**Protein MEMO1 (dMEMO) in Drosophila melanogaster**

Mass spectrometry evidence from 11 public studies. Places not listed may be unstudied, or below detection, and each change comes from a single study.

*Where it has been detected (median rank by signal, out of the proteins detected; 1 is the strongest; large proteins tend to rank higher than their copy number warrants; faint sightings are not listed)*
  prepupa [rank 1000 of 6900 (1 study)]
  head [rank 1300 of 5300 (3 studies, 1300 to 1500)]
  midgut [rank 850 of 1900 (2 studies, 790 to 910)]
  S2R+ cells [rank 1400 of 4200 (1 study)]
  larva [rank 1600 of 5100 (2 studies, 1300 to 1900)]
  S2 cells (Drosophila melanogaster with Cricket paralysis virus) [rank 820 of 1400 (1 study)]
  S2 cells [rank 840 of 1400 (1 study)]
  testis [rank 1900 of 5700 (1 study)]

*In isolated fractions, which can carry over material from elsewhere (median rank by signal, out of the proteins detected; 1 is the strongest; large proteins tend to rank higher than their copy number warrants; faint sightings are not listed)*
  L2-4 cells, cytoplasm [rank 870 of 3300 (1 study)]